# BIN1 Myc box-dependent-interacting protein 1 in Homo sapiens (entries 1 to 268 of 804)

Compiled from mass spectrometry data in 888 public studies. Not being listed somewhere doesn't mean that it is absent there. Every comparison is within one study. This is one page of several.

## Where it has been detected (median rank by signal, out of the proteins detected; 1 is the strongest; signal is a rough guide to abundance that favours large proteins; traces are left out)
  motor cortex | rank 53 of 3000 (1 study)
  skeletal muscle interstitial fluid | rank 28 of 380 (1 study)
  premotor cortex | rank 120 of 3700 (1 study)
  dorsolateral prefrontal cortex | rank 130 of 2800 (1 study)
  type 2 skeletal muscle fibers | rank 110 of 1900 (1 study)
  skeletal muscle fibers | rank 120 of 2200 (7 studies, 96 to 290)
  sensorimotor cortex | rank 150 of 3200 (1 study)
  middle temporal gyrus | rank 150 of 3200 (1 study)
  soleus muscle | rank 200 of 4700 (2 studies, 190 to 200)
  muscle-tendon tissue | rank 180 of 3000 (1 study)
  hippocampus | rank 210 of 4100 (4 studies, 180 to 800)
  type 1 skeletal muscle fibers | rank 140 of 1900 (1 study)
  skeletal muscle | rank 160 of 2100 (17 studies, middle half 110 to 200)
  cerebral cortex | rank 290 of 5500 (5 studies, 89 to 370)
  amygdala | rank 170 of 1700 (1 study)
  renal proximal tubular epithelial cells (Homo sapiens with BK polyomavirus) | rank 350 of 7500 (1 study)
  frontal cortex | rank 250 of 3500 (6 studies, 93 to 330)
  white matter | rank 190 of 2000 (6 studies, 110 to 220)
  renal proximal tubular epithelial cells | rank 370 of 7500 (1 study)
  temporal lobe | rank 310 of 3800 (1 study)
  prefrontal cortex | rank 230 of 1600 (3 studies, 180 to 310)
  cerebellar cortex | rank 220 of 1500 (1 study)
  hippocampal graft (Homo sapiens with Mus musculus) | rank 510 of 7600 (1 study)
  temporal cortex | rank 420 of 4800 (2 studies)
  pericytes (Homo sapiens with Severe acute respiratory syndrome coronavirus 2) | rank 490 of 6500 (1 study)
  brain | rank 380 of 3800 (5 studies, 180 to 480)
  head and neck squamous cell carcinoma tumor | rank 590 of 9200 (1 study)
  pericytes (Homo sapiens with Human immunodeficiency virus 1 with Severe acute respiratory syndrome coronavirus 2) | rank 520 of 6500 (1 study)
  iPSC-derived myoblasts | rank 500 of 5700 (1 study)
  parietal cortex | rank 400 of 3700 (1 study)
  occipital cortex | rank 420 of 3800 (1 study)
  myotubes | rank 350 of 2500 (3 studies, 310 to 2900)
  substantia nigra | rank 400 of 3200 (4 studies, 240 to 490)
  hepatic progenitor cells | rank 430 of 3400 (1 study)
  memory T cells | rank 550 of 5500 (1 study)
  medulla oblongata | rank 430 of 2900 (1 study)
  BeWo b30 cells | rank 510 of 4000 (1 study)
  naive T cells | rank 630 of 5400 (1 study)
  Caco-2 cells (Homo sapiens with Severe acute respiratory syndrome coronavirus 2) | rank 620 of 5100 (4 studies, 370 to 770)
  chorionic villus | rank 230 of 680 (1 study)
  ABC-1 cells | rank 510 of 3300 (1 study)
  regulatory T cells | rank 490 of 3100 (1 study)
  conventional CD4+ T cells | rank 480 of 3000 (1 study)
  B cells | rank 590 of 4400 (2 studies, 370 to 820)
  glioblastoma tumor | rank 520 of 3100 (1 study)
  CD3+ T cells | rank 520 of 3100 (1 study)
  RD cells (Homo sapiens with Enterovirus A71) | rank 490 of 2600 (1 study)
  adrenal medulla | rank 470 of 2400 (1 study)
  A-498 cells | rank 700 of 5300 (2 studies, 650 to 760)
  HMC3 cells | rank 870 of 8200 (1 study)
  umbilical cord blood | rank 470 of 2200 (1 study)
  entorhinal cortex | rank 700 of 4800 (1 study)
  CA1 region of hippocampus | rank 740 of 5300 (1 study)
  CD4+CCR6+ T cells | rank 720 of 5000 (1 study)
  JHOC-5 cells | rank 850 of 6900 (2 studies, 730 to 970)
  pericytes | rank 840 of 6500 (1 study)
  hepatocyte-like cells | rank 600 of 3300 (1 study)
  lentoid bodies | rank 1000 of 8700 (1 study)
  cerebellum | rank 680 of 3700 (5 studies, 290 to 1900)
  MRC-5 cells (Homo sapiens with Simian adenovirus Y25 with Severe acute respiratory syndrome coronavirus 2) | rank 860 of 5900 (1 study)
  perirhinal cortex | rank 800 of 4900 (1 study)
  iPSC-derived neuronal cells | rank 1000 of 7600 (1 study)
  iPSC-derived retinal pigment epithelium | rank 1000 of 7600 (1 study)
  aortic smooth muscle cells | rank 880 of 5300 (1 study)
  mammary epithelial and breast cancer cell lines | rank 810 of 4300 (1 study)
  iPSC-derived astrocytes (Homo sapiens with JC polyomavirus) | rank 1100 of 7600 (1 study)
  lymph node perfusate | rank 480 of 1500 (1 study)
  induced hepatocytes | rank 970 of 5900 (1 study)
  CD4+ T cells | rank 910 of 5200 (4 studies, 510 to 4400)
  nucleus pulposus | rank 370 of 830 (1 study)
  tumor | rank 1000 of 6200 (1 study)
  kidney tubulointerstitium | rank 1100 of 6800 (1 study)
  kidney tubular epithelial cells | rank 1300 of 9200 (1 study)
  SK-MEL-147 cells | rank 1200 of 8000 (1 study)
  anus | rank 660 of 2600 (1 study)
  hTERT RPE-1 cells | rank 1100 of 7100 (3 studies, 580 to 1700)
  Caco-2 cells | rank 880 of 4500 (7 studies, 670 to 1300)
  midbrain organoids | rank 870 of 4400 (2 studies, 700 to 1000)
  cervical squamous cell carcinoma cells | rank 1100 of 6300 (1 study)
  cultured adipocytes | rank 1000 of 6000 (1 study)
  synovial fibroblasts | rank 880 of 4100 (2 studies, 430 to 1300)
  peripheral blood mononuclear cells | rank 1100 of 5900 (5 studies, 980 to 1400)
  spleen | rank 780 of 3200 (1 study)
  HCCLM3 cells | rank 1100 of 5800 (1 study)
  kidney organoids | rank 880 of 3800 (2 studies, 870 to 880)
  pancreatic cancer cell lines | rank 840 of 3500 (1 study)
  dentate gyrus | rank 1000 of 4900 (1 study)
  iPSC-derived macrophages | rank 1000 of 5300 (3 studies, 620 to 1600)
  LS1034 cells | rank 1300 of 7900 (1 study)
  thymus | rank 790 of 3100 (1 study)
  SW1990 cells | rank 1200 of 7000 (1 study)
  cancer cell lines | rank 1200 of 6900 (2 studies, 1000 to 1400)
  SNU-423 cells | rank 1200 of 6600 (1 study)
  naive B cells | rank 840 of 3300 (2 studies, 740 to 930)
  adrenal gland | rank 1200 of 6300 (3 studies, 1100 to 1400)
  iPSC-derived neural cells | rank 1300 of 8300 (1 study)
  stem cell-derived islets | rank 1000 of 4700 (1 study)
  HFE145 cells | rank 730 of 2400 (1 study)
  mesenchymal stem cells | rank 1300 of 6900 (2 studies, 1100 to 1400)
  SW620 cells | rank 1200 of 6500 (5 studies, 960 to 1600)
  LNCaP AI cells | rank 1200 of 6700 (1 study)
  Huh7 cells (Homo sapiens with SARS coronavirus) | rank 1200 of 6500 (1 study)
  SNU-C5 cells (Homo sapiens with Escherichia coli) | rank 1500 of 9100 (1 study)
  intestinal epithelial cell monolayers | rank 1100 of 5500 (1 study)
  olfactory bulb | rank 840 of 3000 (2 studies, 400 to 1300)
  outer annulus fibrosus | rank 600 of 1500 (1 study)
  brainstem | rank 980 of 4000 (1 study)
  brown adipocytes | rank 860 of 3100 (1 study)
  synovial membrane | rank 1300 of 7000 (1 study)
  NP/inner annulus fibrosus | rank 490 of 990 (1 study)
  Huh7 cells | rank 1300 of 7000 (10 studies, middle half 1100 to 1500)
  neural retina | rank 450 of 810 (1 study)
  kidney cortex | rank 1100 of 4600 (2 studies, 1000 to 1100)
  anterior lens capsule | rank 1200 of 5500 (1 study)
  A549-ACE2 cells (Homo sapiens with Severe acute respiratory syndrome coronavirus 2) | rank 1200 of 6000 (2 studies, 840 to 1600)
  ovarian clear cell carcinoma cells | rank 1300 of 6100 (1 study)
  nasal mucosa | rank 1000 of 4000 (1 study)
  CD8+ T cells | rank 830 of 2600 (3 studies, 590 to 2000)
  high-grade glioma | rank 950 of 3500 (2 studies, 520 to 1400)
  urinary bladder | rank 1100 of 4600 (1 study)
  SNU-C5 cells | rank 1500 of 8000 (1 study)
  retina | rank 1000 of 4100 (2 studies, 660 to 1400)
  RCC4 cells | rank 1300 of 6300 (1 study)
  MO3.13 cells | rank 730 of 2000 (3 studies, 690 to 740)
  Huh7 xenograft tumor (Homo sapiens with Mus musculus) | rank 1100 of 4400 (1 study)
  kidney endothelial cells | rank 1500 of 8500 (1 study)
  MRC-5 cells | rank 1100 of 4700 (2 studies, 780 to 1500)
  U-87 MG cells | rank 1400 of 7400 (3 studies, 810 to 1500)
  PSN1 cells | rank 1600 of 8900 (1 study)
  lung endothelial cells | rank 1600 of 8500 (1 study)
  SKOV3-IP1 cells | rank 1400 of 6300 (1 study)
  pluripotent stem cell-derived neurons | rank 1100 of 4100 (1 study)
  HFFF-TERT fibroblasts (Homo sapiens with Human betaherpesvirus 5) | rank 1400 of 7000 (2 studies, 1400 to 1500)
  bone marrow mesenchymal stem cells | rank 1300 of 5500 (2 studies, 820 to 1800)
  enteroids | rank 1400 of 6300 (1 study)
  osteoblasts | rank 1500 of 7100 (1 study)
  cartilage chondrocytes | rank 970 of 3100 (1 study)
  A549-ACE2 cells | rank 1400 of 6000 (2 studies, 920 to 1800)
  lung microvascular endothelial cells | rank 1200 of 4600 (1 study)
  C-28/I2 cells | rank 1100 of 3800 (1 study)
  RPE1 cells | rank 1100 of 3800 (4 studies, 170 to 1800)
  AC16 cells (Homo sapiens with Severe acute respiratory syndrome coronavirus 2) | rank 1200 of 4400 (1 study)
  SW480 and SW620 cells | rank 1100 of 3700 (1 study)
  EA.hy926 cells | rank 1600 of 7900 (2 studies, 1500 to 1700)
  HFFF2 cells | rank 1500 of 6700 (1 study)
  ACHN cells | rank 1100 of 3400 (1 study)
  LX-2 cells | rank 1600 of 7300 (2 studies, 1400 to 1700)
  OVCAR-8 cells | rank 1400 of 6000 (3 studies, 1300 to 1600)
  chronic lymphocytic leukemia cells | rank 1100 of 3800 (3 studies, 880 to 1200)
  EGI-1 cells | rank 1400 of 5800 (1 study)
  choroid plexus organoids | rank 1500 of 6300 (1 study)
  induced regulatory T cells | rank 1100 of 3500 (1 study)
  brain endothelial cells | rank 1700 of 8500 (1 study)
  BLM cells | rank 1600 of 7700 (1 study)
  RPTEC/TERT1 cells | rank 1100 of 3300 (2 studies, 1000 to 1200)
  NCH82 cells | rank 960 of 2600 (1 study)
  urine | rank 770 of 1700 (2 studies, 710 to 820)
  fibroblasts (Homo sapiens with human cytomegalovirus) | rank 1500 of 6600 (1 study)
  fibroblasts (Homo sapiens with Murine respirovirus) | rank 1600 of 7300 (1 study)
  iPSC-derived microglia | rank 1300 of 4800 (4 studies, 900 to 2200)
  myoblasts | rank 990 of 2700 (2 studies, 590 to 1400)
  T cells | rank 1200 of 3900 (6 studies, 580 to 1800)
  induced neurons | rank 1600 of 6700 (4 studies, 550 to 2100)
  BEAS-2B cells | rank 1400 of 5100 (2 studies, 1300 to 1500)
  HFFF2 cells (Homo sapiens with Human betaherpesvirus 5) | rank 1600 of 6800 (1 study)
  MDA-MB-436 cells | rank 780 of 1600 (1 study)
  LM2 cells | rank 1700 of 7400 (1 study)
  CHME3 cells | rank 1200 of 3800 (1 study)
  colon | rank 1300 of 4300 (6 studies, 640 to 2300)
  SaOS-2 cells | rank 1400 of 5400 (2 studies, 1300 to 1500)
  inner annulus fibrosus | rank 600 of 970 (1 study)
  1BR3-hTERT cells | rank 1700 of 7400 (1 study)
  aortic endothelial cells | rank 1800 of 8600 (1 study)
  Huh7 cells (Homo sapiens with MERS coronavirus) | rank 1600 of 6900 (1 study)
  A549 cells (Homo sapiens with Severe acute respiratory syndrome coronavirus 2) | rank 1500 of 6000 (2 studies, 1400 to 1600)
  A1847 cells | rank 1300 of 4400 (1 study)
  HUVEC-CS cells | rank 1500 of 5900 (1 study)
  QH cells | rank 1200 of 3500 (1 study)
  GSC456 glioblastoma stem cells | rank 1700 of 7000 (1 study)
  786-O cells | rank 870 of 1900 (2 studies, 820 to 920)
  colorectal cancer organoids | rank 1600 of 6200 (3 studies, 920 to 1700)
  WM239A cells | rank 1700 of 7200 (1 study)
  RS4;11 cells | rank 1500 of 5800 (1 study)
  activated CD4+ T cells | rank 1200 of 3400 (1 study)
  coronary artery | rank 600 of 880 (1 study)
  blood | rank 630 of 950 (1 study)
  OE19 cells | rank 1200 of 3200 (1 study)
  SNU-387 cells | rank 1600 of 6300 (2 studies)
  MKN45 cells | rank 1000 of 2400 (1 study)
  iPSC-derived midbrain dopaminergic neurons | rank 1700 of 6800 (2 studies, 1600 to 1800)
  HT-29 cells | rank 1800 of 7500 (5 studies, 1300 to 3500)
  low-grade serous ovarian carcinoma cell lines | rank 1500 of 5500 (1 study)
  KGN cells | rank 1300 of 4100 (3 studies, 1000 to 1700)
  mobilized peripheral blood CD34+ cells | rank 1900 of 8300 (1 study)
  IGROV1 cells | rank 1500 of 5200 (1 study)
  RD cells | rank 1800 of 7700 (2 studies, 1700 to 2000)
  tonsil | rank 1300 of 3600 (2 studies, 1200 to 1300)
  blastocyst | rank 1600 of 5800 (1 study)
  meninges | rank 1000 of 2400 (1 study)
  cytotrophoblast progenitor cells | rank 1100 of 2900 (1 study)
  Caki-2 cells | rank 1200 of 3300 (1 study)
  pancreatic cancer cells | rank 1800 of 7000 (2 studies, 1400 to 2100)
  HEK293T cells (Homo sapiens with Severe acute respiratory syndrome coronavirus 2) | rank 1500 of 5200 (1 study)
  breast | rank 1600 of 5900 (3 studies, 1300 to 3900)
  SW1463 cells | rank 2000 of 8600 (1 study)
  lung tumor | rank 1600 of 5700 (4 studies, 1300 to 3600)
  cortical organoids | rank 1500 of 4900 (4 studies, 770 to 1900)
  retinal pigment epithelium | rank 1800 of 7100 (1 study)
  pleura | rank 1600 of 5500 (1 study)
  RH36 cells | rank 1400 of 4300 (1 study)
  giant cell tumor of bone cells | rank 1800 of 7000 (1 study)
  ME-1 cells | rank 1600 of 5800 (1 study)
  SK-OV-3 cells | rank 1400 of 4400 (4 studies, 890 to 1900)
  kidney | rank 1200 of 3200 (7 studies, 340 to 2200)
  cerebrospinal fluid | rank 690 of 1000 (1 study)
  subcutaneous adipose tissue | rank 1200 of 3100 (4 studies, 930 to 1500)
  coronary artery smooth muscle cells | rank 1300 of 3600 (2 studies, 1200 to 1500)
  bone marrow mesenchymal progenitor cells | rank 1300 of 3500 (1 study)
  placenta | rank 1100 of 2500 (1 study)
  pancreatic tumor | rank 2000 of 8200 (2 studies, 1500 to 2500)
  visceral adipose tissue | rank 1100 of 2400 (2 studies, 900 to 1300)
  A549 cells (Homo sapiens with Simian adenovirus Y25 with Severe acute respiratory syndrome coronavirus 2) | rank 1800 of 6400 (1 study)
  seminal vesicle | rank 950 of 1800 (1 study)
  H4 cells | rank 1600 of 5100 (1 study)
  articular chondrocytes | rank 1900 of 7200 (1 study)
  SNU-475 cells | rank 720 of 1000 (1 study)
  COR-L24 cells | rank 2100 of 8500 (1 study)
  HK-2 cells (Homo sapiens with Severe acute respiratory syndrome coronavirus 2) | rank 1500 of 4300 (1 study)
  foreskin fibroblasts | rank 1900 of 7200 (1 study)
  neuroblastoma cells | rank 1100 of 2300 (2 studies, 480 to 1700)
  A549-ACE2 cells (Homo sapiens with Severe acute respiratory syndrome-related coronavirus) | rank 1700 of 5700 (1 study)
  SiHa cells (Homo sapiens with Human papillomavirus type 16) | rank 1400 of 3900 (1 study)
  BT40 cells | rank 1600 of 4600 (1 study)
  GP2d cells | rank 1800 of 6200 (1 study)
  cardiac endothelial cells | rank 2100 of 8400 (1 study)
  Calu-3 cells (Homo sapiens with Severe acute respiratory syndrome coronavirus 2) | rank 2000 of 7400 (4 studies, 1700 to 2400)
  CaOV3 cells | rank 1600 of 5000 (1 study)
  NB1 cells | rank 2100 of 8300 (2 studies, 1800 to 2500)
  OVSAHO cells | rank 1600 of 5000 (1 study)
  GAMG cells | rank 2000 of 7000 (2 studies, 1400 to 2600)
  podocytes | rank 1300 of 2900 (1 study)
  intestine | rank 1100 of 2200 (1 study)
  meningioma | rank 1100 of 2100 (1 study)
  Huh7 cells (Homo sapiens with Poliovirus) | rank 1000 of 1800 (1 study)
  NCI-H838 cells | rank 1300 of 3100 (1 study)
  Ishikawa cells | rank 1700 of 5400 (2 studies, 1500 to 2000)
  BT-20 cells | rank 1800 of 6000 (2 studies, 1200 to 2400)
  Panc 10.05 cells | rank 1800 of 5500 (1 study)
  prostate | rank 1200 of 2500 (3 studies, 680 to 4100)
  HK-2 cells | rank 1600 of 4600 (2 studies, 1600 to 1700)
  NCI-H1975 cells | rank 2100 of 7900 (1 study)
  liver endothelial cells | rank 2200 of 8400 (1 study)
  SK-N-SH cells (Homo sapiens with Severe acute respiratory syndrome coronavirus 2) | rank 1600 of 4600 (1 study)
  AC16 cells | rank 1900 of 6500 (2 studies, 1400 to 2400)
  skeletal muscle myotubes | rank 1400 of 3400 (2 studies, 1300 to 1500)
  1321N1 cells | rank 2500 of 11000 (1 study)
  Caki-1 cells | rank 1400 of 3400 (1 study)
  HCA2 fibroblasts | rank 1100 of 2000 (1 study)
  granulosa cells | rank 1500 of 4000 (4 studies, 730 to 2100)
  hepatocyte spheroids | rank 1400 of 3200 (3 studies, 1300 to 1900)
  NT2-D1 cells | rank 1700 of 4800 (1 study)
  jejunal enteroids | rank 2000 of 6700 (1 study)
  HUVEC | rank 2100 of 7500 (4 studies, 1700 to 2700)
  cerebral organoids | rank 1900 of 6100 (7 studies, 940 to 3200)
  iPSC-derived dopaminergic neurons | rank 2300 of 8800 (1 study)
  pancreatic neuroendocrine neoplasm | rank 2100 of 7000 (1 study)
  MIA PaCa-2 cells | rank 1900 of 6100 (9 studies, middle half 1600 to 2500)
  hESC-derived organoids | rank 2100 of 7200 (1 study)